TOP2A, DNA topoisomerase 2, Chlorocebus sabaeus

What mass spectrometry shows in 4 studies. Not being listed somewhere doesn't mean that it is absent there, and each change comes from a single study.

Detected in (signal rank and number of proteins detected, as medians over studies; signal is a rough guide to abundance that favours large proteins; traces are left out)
  COS-7 cells | no. 280 of 7900 (1 study)
  Vero E6 cells (Chlorocebus sabaeus with Severe acute respiratory syndrome coronavirus 2) | no. 1000 of 4400 (3 studies, 410 to 2100)

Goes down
  SARS-CoV-2 infection (24 h) vs mock [Vero E6 African green monkey kidney cells]: 1.4-fold (n=3)